**TG 18:1_16:0_20:0**

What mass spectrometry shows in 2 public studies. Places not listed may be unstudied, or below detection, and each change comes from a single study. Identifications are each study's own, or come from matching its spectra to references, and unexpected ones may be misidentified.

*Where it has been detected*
blood plasma (Homo sapiens)  1 study
lung (Mus musculus)  1 study
lung (Mus musculus with Mycobacterium tuberculosis)  1 study